## ENO2 – 2-phospho-D-glycerate hydro-lyase, Canis lupus

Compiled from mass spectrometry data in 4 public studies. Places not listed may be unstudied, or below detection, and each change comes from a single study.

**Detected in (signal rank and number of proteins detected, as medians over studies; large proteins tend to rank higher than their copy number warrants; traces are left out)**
mammary tumor: #340 of 2000 (1 study)
cerebrospinal fluid: #250 of 1000 (1 study)

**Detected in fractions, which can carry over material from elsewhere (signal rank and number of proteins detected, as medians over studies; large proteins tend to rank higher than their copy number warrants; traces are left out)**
proximal colon, mucus: #210 of 3200 (1 study)
distal colon, mucus: #250 of 3600 (1 study)
ileum, mucus: #240 of 3100 (1 study)
cerebrospinal fluid, extracellular vesicles: #160 of 1300 (1 study)
duodenum, mucus: #280 of 3300 (1 study)
jejunum, mucus: #300 of 3500 (1 study)
cerebrospinal fluid, depleted of abundant proteins: #210 of 1100 (1 study)
cecum, mucus: #360 of 2700 (1 study)
cerebrospinal fluid, SEC fraction 5: #280 of 1200 (1 study)
dog uterine stromal cells, extracellular vesicles: #580 of 2200 (1 study)

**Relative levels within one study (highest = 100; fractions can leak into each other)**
fractions of cerebrospinal fluid: extracellular vesicles 100, depleted of abundant proteins 51, whole 32, SEC fraction 5 22, down to SEC fraction 4 16

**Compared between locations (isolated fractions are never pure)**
SEC fraction 3 (EV-enriched) vs intact CSF, in pooled cerebrospinal fluid from dogs: 2.9x higher (n=3)
SEC fraction 3 vs SEC fraction 4, in pooled cerebrospinal fluid from dogs: 3.7x higher (n=3)
SEC fraction 3 vs SEC fraction 5, in pooled cerebrospinal fluid from dogs: 3.5x higher (n=3)